# npp-16, Nuclear pore complex protein npp-16, Caenorhabditis elegans [Q7K6X4]

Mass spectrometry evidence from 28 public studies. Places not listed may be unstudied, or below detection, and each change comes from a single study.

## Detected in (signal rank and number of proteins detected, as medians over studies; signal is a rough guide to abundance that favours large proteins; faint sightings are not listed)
• gonad | #660 of 2500 (1 study)
• young adult | #1300 of 5200 (2 studies, 780 to 1700)
• whole organism | #1100 of 4100 (6 studies, 880 to 1600)
• L4 larva | #1400 of 6000 (1 study)
• whole animal | #1300 of 5000 (3 studies, 440 to 1500)
• embryo | #880 of 1900 (1 study)
• whole body | #1800 of 5100 (7 studies, 1300 to 1900)
• gravid adult | #1600 of 3400 (1 study)
• intestine | #1200 of 1800 (1 study)
• dauer larva | #1600 of 3100 (1 study)
• adult worm | #1400 of 2100 (1 study)

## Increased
• UV-B (60 mJ/cm2, 6 h) vs mock treatment, in whole L1 larvae of Caenorhabditis elegans (wild type N2): 1.6-fold (n=5)
• UV-B (60 mJ/cm2, 6 h) vs mock treatment, in whole L1 larvae of Caenorhabditis elegans lin-52(n771) mutants: 1.6-fold (n=5)

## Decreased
• added Sip1 vs no added chaperone, in insoluble fraction of lysate from non-synchronized hsp-17 deletion Caenorhabditis elegans heated at 37 °C: 2.6-fold (n=4)

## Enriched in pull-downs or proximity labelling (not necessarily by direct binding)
• MSTR-1::TurboID pull-down vs wild-type N2 (no TurboID), in streptavidin pull-downs from L4-stage Caenorhabditis elegans worms grown on OP50 with biotin at 25 C: quantified only in MSTR-1 TurboID (n=3)
• DAF-16::TurboID pull-down vs control line pull-down, wild-type background, in streptavidin pull-downs of biotinylated proteins from whole Caenorhabditis elegans animals: 29-fold (n=3)
• DAF-16::TurboID pull-down in daf-2(e1370) vs control line pull-down, in streptavidin pull-downs of biotinylated proteins from whole Caenorhabditis elegans animals: 130-fold (n=3)
• TurboID::NPP-14 pull-down vs TurboID::PIE-1 3'UTR control, in TurboID proximity-labelling pull-downs from adult Caenorhabditis elegans: 4.5-fold (n=3)

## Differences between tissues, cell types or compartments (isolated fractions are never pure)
• gonad vs intestine, single-worm tissue, in Caenorhabditis elegans: 18-fold higher (n=6)
• gonad vs intestine, tissue pooled from five worms, in Caenorhabditis elegans: 4-fold higher (n=4)
• gonad vs intestine, in Caenorhabditis elegans: 5.8-fold higher (n=3)